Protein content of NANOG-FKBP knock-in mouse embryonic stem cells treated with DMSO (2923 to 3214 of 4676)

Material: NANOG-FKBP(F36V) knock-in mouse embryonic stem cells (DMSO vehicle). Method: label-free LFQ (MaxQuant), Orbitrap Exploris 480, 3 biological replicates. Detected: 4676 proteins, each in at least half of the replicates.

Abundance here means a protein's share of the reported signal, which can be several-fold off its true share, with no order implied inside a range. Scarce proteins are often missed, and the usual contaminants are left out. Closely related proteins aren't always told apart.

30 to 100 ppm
  Aladin (Aaas) [P58742]
  Alanine--tRNA ligase, mitochondrial (Aars2) [Q14CH7]
  Short/branched chain specific acyl-CoA dehydrogenase, mitochondrial (Acadsb) [Q9DBL1]
  Arf-GAP with coiled-coil, ANK repeat and PH domain-containing protein 2 (Acap2) [Q6ZQK5]
  Acetyl-coenzyme A synthetase, cytoplasmic (Acss2) [Q9QXG4]
  2-aminoethanethiol dioxygenase (Ado) [Q6PDY2]
  AH receptor-interacting protein (Aip) [O08915]
  Alpha-1,3/1,6-mannosyltransferase ALG2 (Alg2) [Q9DBE8]
  RNA demethylase ALKBH5 (Alkbh5) [Q3TSG4]
  AMP deaminase 2 (Ampd2) [Q9DBT5]
  Rabankyrin-5 (Ankfy1) [Q810B6]
  Annexin A5 (Anxa5) [P48036]
  Serine/threonine-protein kinase A-Raf (Araf) [P04627]
  ADP-ribosylation factor GTPase-activating protein 2 (Arfgap2) [Q99K28]
  Brefeldin A-inhibited guanine nucleotide-exchange protein 2 (Arfgef2) [A2A5R2]
  AT-rich interactive domain-containing protein 3B (Arid3b) [Q9Z1N7]
  ARL14 effector protein (Arl14ep) [Q8BIX3]
  ADP-ribosylation factor-like protein 8A (Arl8a) [Q8VEH3]
  Activating signal cointegrator 1 complex subunit 3 (Ascc3) [E9PZJ8]
  Atlastin-3 (Atl3) [Q91YH5]
  Renin receptor (Atp6ap2) [Q9CYN9]
  BAG family molecular chaperone regulator 1 (Bag1) [Q60739]
  BCLAF1 and THRAP3 family member 3 (Bclaf3) [A2AG58]
  BRD4-interacting chromatin-remodeling complex-associated protein-like (Bicral) [Q8CHH5]
  Biorientation of chromosomes in cell division protein 1-like 1 (Bod1l) [E9Q6J5]
  Lys-63-specific deubiquitinase BRCC36 (Brcc3) [P46737]
  Bromodomain-containing protein 9 (Brd9) [Q3UQU0]
  Nuclear nucleic acid-binding protein C1D (C1d) [O35473]
  C2 domain-containing protein 5 (C2cd5) [Q7TPS5]
  Cullin-associated NEDD8-dissociated protein 2 (Cand2) [Q6ZQ73]
  Macrophage-capping protein (Capg) [P24452]
  Probable cysteine--tRNA ligase, mitochondrial (Cars2) [Q8BYM8]
  3-oxoacyl-[acyl-carrier-protein] reductase (Cbr4) [Q91VT4]
  Coiled-coil domain-containing protein 22 (Ccdc22) [Q9JIG7]
  Protein Daple (Ccdc88c) [Q6VGS5]
  Coiled-coil domain-containing protein 9 (Ccdc9) [Q8VC31]
  CD151 antigen (Cd151) [O35566]
  Serine/threonine-protein kinase MRCK beta (Cdc42bpb) [Q7TT50]
  CDK5 regulatory subunit-associated protein 2 (Cdk5rap2) [Q8K389]
  CDK5 regulatory subunit-associated protein 3 (Cdk5rap3) [Q99LM2]
  Cyclin-dependent kinase 6 (Cdk6) [Q64261]
  Histone H3-like centromeric protein A (Cenpa) [O35216]
  Centromere protein U (Cenpu) [Q8C4M7]
  Centrosomal protein of 170 kDa (Cep170) [Q6A065]
  Centrosomal protein 43 (Cep43) [Q66JX5]
  Chromatin assembly factor 1 subunit A (Chaf1a) [Q9QWF0]
  CCR4-NOT transcription complex subunit 8 (Cnot8) [Q9D8X5]
  Cytochrome c oxidase assembly factor 3 homolog, mitochondrial (Coa3) [Q9D2R6]
  Bifunctional coenzyme A synthase (Coasy) [Q9DBL7]
  Coronin-7 (Coro7) [Q9D2V7]
  Heme A synthase COX15 (Cox15) [Q8BJ03]
  Cleavage and polyadenylation specificity factor subunit 4 (Cpsf4) [Q8BQZ5]
  CST complex subunit CTC1 (Ctc1) [Q5SUQ9]
  CTD small phosphatase-like protein 2 (Ctdspl2) [Q8BG15]
  Protein CUSTOS (Custos) [Q3UY34]
  Cytochrome P450 20A1 (Cyp20a1) [Q8BKE6]
  Aspartate--tRNA ligase, mitochondrial (Dars2) [Q8BIP0]
  DDB1- and CUL4-associated factor 1 (Dcaf1) [Q80TR8]
  DDB1- and CUL4-associated factor 8 (Dcaf8) [Q8N7N5]
  DCN1-like protein 5 (Dcun1d5) [Q9CXV9]
  DET1- and DDB1-associated protein 1 (Dda1) [Q9D9Z5]
  Probable ATP-dependent RNA helicase DDX41 (Ddx41) [Q91VN6]
  Differentially expressed in FDCP 6 (Def6) [Q8C2K1]
  Deoxyribose-phosphate aldolase (Dera) [Q91YP3]
  Disks large homolog 5 (Dlg5) [E9Q9R9]
  DnaJ homolog subfamily B member 12 (Dnajb12) [Q9QYI4]
  Auxilin (Dnajc6) [Q80TZ3]
  Dedicator of cytokinesis protein 1 (Dock1) [Q8BUR4]
  Desmoglein-2 (Dsg2) [O55111]
  EH domain-containing protein 4 (Ehd4) [Q9EQP2]
  ER membrane protein complex subunit 1 (Emc1) [Q8C7X2]
  Endoplasmic reticulum membrane protein complex subunit 7 (Emc7) [Q9EP72]
  Ephrin type-B receptor 4 (Ephb4) [P54761]
  Epsin-2 (Epn2) [Q8CHU3]
  Endoplasmic reticulum-Golgi intermediate compartment protein 3 (Ergic3) [Q9CQE7]
  N-acetyltransferase ESCO2 (Esco2) [Q8CIB9]
  Electron transfer flavoprotein-ubiquinone oxidoreductase, mitochondrial (Etfdh) [Q921G7]
  Exocyst complex component 4 (Exoc4) [O35382]
  Exocyst complex component 8 (Exoc8) [Q6PGF7]
  Fatty acid-binding protein 5 (Fabp5) [Q05816]
  Fumarylacetoacetase (Fah) [P35505]
  Fas apoptotic inhibitory molecule 1 (Faim) [Q9WUD8]
  F-box only protein 30 (Fbxo30) [Q8BJL1]
  Ferrochelatase, mitochondrial (Fech) [P22315]
  Formin-binding protein 1 (Fnbp1) [Q80TY0]
  Formin-binding protein 1-like (Fnbp1l) [Q8K012]
  Folate receptor alpha (Folr1) [P35846]
  Alpha-ketoglutarate-dependent dioxygenase FTO (Fto) [Q8BGW1]
  Cyclin-G-associated kinase (Gak) [Q99KY4]
  Glutaminase kidney isoform, mitochondrial (Gls) [D3Z7P3]
  Dihydroxyacetone phosphate acyltransferase (Gnpat) [P98192]
  GPI-anchor transamidase component GPAA1 (Gpaa1) [Q9WTK3]
  G patch domain-containing protein 4 (Gpatch4) [Q3TFK5]
  Protein GPR107 (Gpr107) [Q8BUV8]
  General transcription factor 3C polypeptide 4 (Gtf3c4) [Q8BMQ2]
  General transcription factor 3C polypeptide 5 (Gtf3c5) [Q8R2T8]
  HAUS augmin-like complex subunit 5 (Haus5) [Q9D786]
  HCLS1-associated protein X-1 (Hax1) [O35387]
  HBS1-like protein (Hbs1l) [Q69ZS7]
  5'-deoxynucleotidase HDDC2 (Hddc2) [Q3SXD3]
  Haloacid dehalogenase-like hydrolase domain-containing protein 2 (Hdhd2) [Q3UGR5]
  Haloacid dehalogenase-like hydrolase domain-containing 5 (Hdhd5) [Q91WM2]
  High mobility group protein 20A (Hmg20a) [Q9DC33]
  Protein Hook homolog 2 (Hook2) [Q7TMK6]
  Little elongation complex subunit 1 (Ice1) [E9Q286]
  U3 small nucleolar ribonucleoprotein protein IMP3 (Imp3) [Q921Y2]
  Inhibitor of growth protein 5 (Ing5) [Q9D8Y8]
  Integrator complex subunit 10 (Ints10) [Q8K2A7]
  Integrator complex subunit 2 (Ints2) [Q80UK8]
  Integrator complex subunit 9 (Ints9) [Q8K114]
  Interferon regulatory factor 2-binding protein 1 (Irf2bp1) [Q8R3Y8]
  3-ketodihydrosphingosine reductase (Kdsr) [Q6GV12]
  Kinesin-like protein KIF13A (Kif13a) [Q9EQW7]
  Kinesin-like protein KIF20A (Kif20a) [P97329]
  KIF-binding protein (Kifbp) [Q6ZPU9]
  Krueppel-like factor 5 (Klf5) [Q9Z0Z7]
  Small kinetochore-associated protein (Knstrn) [Q9D9Z1]
  Low-density lipoprotein receptor (Ldlr) [P35951]
  Left-right determination factor 2 (Lefty2) [P57785]
  Inner nuclear membrane protein Man1 (Lemd3) [Q9WU40]
  Lethal(2) giant larvae protein homolog 1 (Llgl1) [Q80Y17]
  Serine/threonine-protein kinase LMTK2 (Lmtk2) [Q3TYD6]
  Leucyl-cystinyl aminopeptidase (Lnpep) [Q8C129]
  E3 ubiquitin-protein ligase listerin (Ltn1) [Q6A009]
  Protein LTV1 homolog (Ltv1) [Q6NSQ7]
  Leucine zipper protein 1 (Luzp1) [Q8R4U7]
  Lysophospholipase-like protein 1 (Lyplal1) [Q3UFF7]
  Leucine zipper transcription factor-like protein 1 (Lztfl1) [Q9JHQ5]
  MAP kinase-activating death domain protein (Madd) [Q80U28]
  Melanoma-associated antigen D1 (Maged1) [Q9QYH6]
  Dual specificity mitogen-activated protein kinase kinase 4 (Map2k4) [P47809]
  Mitogen-activated protein kinase kinase kinase kinase 4 (Map4k4) [P97820]
  Ensconsin (Map7) [O88735]
  Cell surface glycoprotein MUC18 (Mcam) [Q8R2Y2]
  Methylcrotonoyl-CoA carboxylase beta chain, mitochondrial (Mccc2) [Q3ULD5]
  Mediator of RNA polymerase II transcription subunit 17 (Med17) [Q8VCD5]
  Mediator of RNA polymerase II transcription subunit 20 (Med20) [Q9R0X0]
  tRNA N(3)-cytidine methyltransferase METTL2 (Mettl2) [Q8BMK1]
  Lactadherin (Mfge8) [P21956]
  Mitofusin-1 (Mfn1) [Q811U4]
  Transport and Golgi organization protein 1 homolog (Mia3) [Q8BI84]
  E3 ubiquitin-protein ligase makorin-2 (Mkrn2) [Q9ERV1]
  MOB-like protein phocein (Mob4) [Q6PEB6]
  Mortality factor 4-like protein 2 (Morf4l2) [Q9R0Q4]
  M-phase phosphoprotein 8 (Mphosph8) [Q3TYA6]
  55 kDa erythrocyte membrane protein (Mpp1) [P70290]
  Myosin phosphatase Rho-interacting protein (Mprip) [P97434]
  Double-strand break repair protein MRE11 (Mre11) [Q61216]
  Large ribosomal subunit protein uL1m (Mrpl1) [Q99N96]
  Large ribosomal subunit protein mL44 (Mrpl44) [Q9CY73]
  Large ribosomal subunit protein uL29m (Mrpl47) [Q8K2Y7]
  Large ribosomal subunit protein mL51 (Mrpl51) [Q9CPY1]
  Small ribosomal subunit protein uS11m (Mrps11) [Q9DCA2]
  Small ribosomal subunit protein mS25 (Mrps25) [Q9D125]
  Small ribosomal subunit protein mS27 (Mrps27) [Q8BK72]
  Small ribosomal subunit protein bS1m (Mrps28) [Q9CY16]
  Methylsterol monooxygenase 1 (Msmo1) [Q9CRA4]
  Myotubularin-related protein 12 (Mtmr12) [Q80TA6]
  Serine/threonine-protein kinase mTOR (Mtor) [Q9JLN9]
  Myb-related protein B (Mybl2) [P48972]
  Unconventional myosin-IXb (Myo9b) [Q9QY06]
  Nuclear cap-binding protein subunit 3 (Ncbp3) [Q8BZR9]
  Neurochondrin (Ncdn) [Q9Z0E0]
  Neutral cholesterol ester hydrolase 1 (Nceh1) [Q8BLF1]
  Nicastrin (Ncstn) [P57716]
  Neurofilament medium polypeptide (Nefm) [P08553]
  Nucleolus and neural progenitor protein (Nepro) [Q8R2U2]
  NHL repeat-containing protein 2 (Nhlrc2) [Q8BZW8]
  Ribosyldihydronicotinamide dehydrogenase [quinone] (Nqo2) [Q9JI75]
  Nuclear receptor 2C2-associated protein (Nr2c2ap) [Q3TV70]
  E3 SUMO-protein ligase NSE2 (Nsmce2) [Q91VT1]
  Cytosolic purine 5'-nucleotidase (Nt5c2) [Q3V1L4]
  Diphosphoinositol polyphosphate phosphohydrolase 1 (Nudt3) [Q9JI46]
  Protein numb homolog (Numb) [Q9QZS3]
  Origin recognition complex subunit 4 (Orc4) [O88708]
  Oxysterol-binding protein-related protein 9 (Osbpl9) [A2A8Z1]
  Beta-parvin (Parvb) [Q9ES46]
  PAX3- and PAX7-binding protein 1 (Paxbp1) [P58501]
  PAX-interacting protein 1 (Paxip1) [Q6NZQ4]
  Poly(rC)-binding protein 4 (Pcbp4) [P57724]
  Propionyl-CoA carboxylase alpha chain, mitochondrial (Pcca) [Q91ZA3]
  Choline-phosphate cytidylyltransferase A (Pcyt1a) [P49586]
  Programmed cell death protein 2 (Pdcd2) [P46718]
  Programmed cell death protein 4 (Pdcd4) [Q61823]
  Platelet endothelial cell adhesion molecule (Pecam1) [Q08481]
  Peroxisomal trans-2-enoyl-CoA reductase (Pecr) [Q99MZ7]
  Peroxisomal membrane protein PEX16 (Pex16) [Q91XC9]
  Peroxisomal biogenesis factor 19 (Pex19) [Q8VCI5]
  Polyhomeotic-like protein 1 (Phc1) [Q64028]
  PHD finger protein 6 (Phf6) [Q9D4J7]
  PIH1 domain-containing protein 1 (Pih1d1) [Q9CQJ2]
  Phosphatidylinositol 3-kinase catalytic subunit type 3 (Pik3c3) [Q6PF93]
  Phosphatidylinositol 5-phosphate 4-kinase type-2 gamma (Pip4k2c) [Q91XU3]
  Serine/threonine-protein kinase N2 (Pkn2) [Q8BWW9]
  Pleckstrin homology domain-containing family A member 2 (Plekha2) [Q9ERS5]
  Phosphomannomutase 1 (Pmm1) [O35621]
  Pyridoxine-5'-phosphate oxidase (Pnpo) [Q91XF0]
  DNA-directed RNA polymerase II subunit RPB7 (Polr2g) [P62488]
  Protein phosphatase 1F (Ppm1f) [Q8CGA0]
  E3 ubiquitin-protein ligase PPP1R11 (Ppp1r11) [Q8K1L5]
  Prolyl-tRNA synthetase associated domain-containing protein 1 (Prorsd1) [Q9D820]
  Phosphoribosyl pyrophosphate synthase-associated protein 1 (Prpsap1) [Q9D0M1]
  Proteasome assembly chaperone 2 (Psmg2) [Q9EST4]
  Small ribosomal subunit protein mS39 (Ptcd3) [Q14C51]
  Paxillin (Pxn) [Q8VI36]
  Ester hydrolase C11orf54 homolog (Q91V76)
  Queuine tRNA-ribosyltransferase accessory subunit 2 (Qtrt2) [B8ZXI1]
  Ras-related protein Rab-4B (Rab4b) [Q91ZR1]
  Rab GTPase-binding effector protein 2 (Rabep2) [Q91WG2]
  Rab GTPase-activating protein 1 (Rabgap1) [A2AWA9]
  Probable arginine--tRNA ligase, mitochondrial (Rars2) [Q3U186]
  Ribosomal biogenesis factor (Rbis) [Q0VG62]
  RNA-binding protein 38 (Rbm38/Rbm24) [Q62176]
  RNA-binding protein 4 (Rbm4) [Q8C7Q4]
  RING finger protein 17 (Rnf17) [Q99MV7]
  RNA-binding protein Ro60 (RO60) [O08848]
  Rho-associated protein kinase 2 (Rock2) [P70336]
  Ribosomal protein S6 kinase alpha-3 (Rps6ka3) [P18654]
  Pseudouridylate synthase RPUSD2 (Rpusd2) [Q149F1]
  Scaffold attachment factor B2 (Safb2) [Q80YR5]
  SAP30-binding protein (Sap30bp) [Q02614]
  SCY1-like protein 2 (Scyl2) [Q8CFE4]
  Protein sel-1 homolog 1 (Sel1l) [Q9Z2G6]
  Selenoprotein F (Selenof) [Q9ERR7]
  Actin-histidine N-methyltransferase (Setd3) [Q91WC0]
  Splicing factor, suppressor of white-apricot homolog (Sfswap) [Q3USH5]
  SH3 domain-binding protein 1 (Sh3bp1) [P55194]
  Endophilin-B2 (Sh3glb2) [Q8R3V5]
  Solute carrier family 35 member F2 (Slc35f2) [Q7TML3]
  Choline transporter-like protein 1 (Slc44a1) [Q6X893]
  Probable RNA polymerase II nuclear localization protein SLC7A6OS (Slc7a6os) [Q7TPE5]
  STE20-like serine/threonine-protein kinase (Slk) [O54988]
  Mothers against decapentaplegic homolog 4 (Smad4) [P97471]
  Stromal membrane-associated protein 1 (Smap1) [Q91VZ6]
  SWI/SNF-related matrix-associated actin-dependent regulator of chromatin subfamily D member 2 (Smarcd2) [Q99JR8]
  Nonsense-mediated mRNA decay factor SMG8 (Smg8) [Q8VE18]
  Smad nuclear-interacting protein 1 (Snip1) [Q8BIZ6]
  Beta-2-syntrophin (Sntb2) [Q61235]
  Sorting nexin-4 (Snx4) [Q91YJ2]
  Serine palmitoyltransferase 1 (Sptlc1) [O35704]
  Sorcin (Sri) [Q6P069]
  Cohesin subunit SA-2 (Stag2) [O35638]
  Syntaxin-3 (Stx3) [Q64704]
  Syntaxin-4 (Stx4) [P70452]
  Syntaxin-5 (Stx5) [Q8K1E0]
  SURP and G-patch domain-containing protein 1 (Sugp1) [Q8CH02]
  DNA repair protein SWI5 homolog (Swi5) [Q8K3D3]
  Transforming acidic coiled-coil-containing protein 2 (Tacc2) [Q9JJG0]
  Transforming acidic coiled-coil-containing protein 3 (Tacc3) [Q9JJ11]
  TATA box-binding protein-associated factor RNA polymerase I subunit A (Taf1a) [P97357]
  Transcription initiation factor TFIID subunit 5 (Taf5) [Q8C092]
  Protein TANC1 (Tanc1) [Q0VGY8]
  Tyrosyl-DNA phosphodiesterase 1 (Tdp1) [Q8BJ37]
  Telomeric repeat-binding factor 2 (Terf2) [O35144]
  Serine/threonine-protein kinase tousled-like 2 (Tlk2) [O55047]
  Transmembrane protein 214 (Tmem214) [Q8BM55]
  182 kDa tankyrase-1-binding protein (Tnks1bp1) [P58871]
  Target of EGR1 protein 1 (Toe1) [Q9D2E2]
  Trafficking protein particle complex subunit 11 (Trappc11) [B2RXC1]
  Tripartite motif-containing protein 2 (Trim2) [Q9ESN6]
  tRNA (uracil-5-)-methyltransferase homolog A (Trmt2a) [Q8BNV1]
  Pre-rRNA-processing protein TSR2 homolog (Tsr2) [Q8C8T8]
  Thiosulfate sulfurtransferase (Tst) [P52196]
  Tetratricopeptide repeat protein 5 (Ttc5) [Q99LG4]
  Tubby-related protein 3 (Tulp3) [O88413]
  Ubiquitin-conjugating enzyme E2 Q1 (Ube2q1) [Q7TSS2]
  Ubiquitin-conjugating enzyme E2 R2 (Ube2r2) [Q6ZWZ2]
  Ubiquitin-conjugating enzyme E2 S (Ube2s) [Q921J4]
  Ubiquitin-like protein 7 (Ubl7) [Q91W67]
  Protein unc-119 homolog B (Unc119b) [Q8C4B4]
  Regulator of nonsense transcripts 2 (Upf2) [A2AT37]
  Unconventional prefoldin RPB5 interactor (Uri1) [Q3TLD5]
  Ubiquitin carboxyl-terminal hydrolase 24 (Usp24) [B1AY13]
  Ubiquitin carboxyl-terminal hydrolase 36 (Usp36) [B1AQJ2]
  Ubiquitin carboxyl-terminal hydrolase 8 (Usp8) [Q80U87]
  Vacuolar protein sorting-associated protein 11 homolog (Vps11) [Q91W86]
  Vacuolar protein sorting-associated protein 26B (Vps26b) [Q8C0E2]
  Vacuolar protein sorting-associated protein 4A (Vps4a) [Q8VEJ9]
  Vacuolar protein sorting-associated protein 52 homolog (Vps52) [Q8C754]
  WASH complex subunit 1 (Washc1) [Q8VDD8]
  WASH complex subunit 5 (Washc5) [Q8C2E7]
  WD repeat and FYVE domain-containing protein 1 (Wdfy1) [E9Q4P1]
  tRNA (guanine-N(7)-)-methyltransferase non-catalytic subunit WDR4 (Wdr4) [Q9EP82]
  WD repeat domain phosphoinositide-interacting protein 3 (Wdr45b) [Q9CR39]
  NEDD4-like E3 ubiquitin-protein ligase WWP2 (Wwp2) [Q9DBH0]
  XIAP-associated factor 1 (Xaf1) [Q5NBU8]
  Protein YIPF5 (Yipf5) [Q9EQQ2]
  Zinc finger protein 42 (Zfp42) [P22227]
  CAAX prenyl protease 1 homolog (Zmpste24) [Q80W54]
  Zinc finger MYM-type protein 2 (Zmym2) [Q9CU65]
  Zinc finger protein 280C (Znf280c) [Q6P3Y5]
  E3 ubiquitin-protein ligase ZNF598 (Znf598) [Q80YR4]